## I1L655 (Vacuolar proton pump subunit B), Glycine max

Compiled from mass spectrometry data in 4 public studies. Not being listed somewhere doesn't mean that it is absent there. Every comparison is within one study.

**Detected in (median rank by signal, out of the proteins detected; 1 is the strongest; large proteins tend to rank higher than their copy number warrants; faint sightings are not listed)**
alternative protein food  no. 480 of 4300 (1 study)
seed  no. 1400 of 3500 (1 study)
leaf  no. 1600 of 4500 (2 studies, 150 to 3000)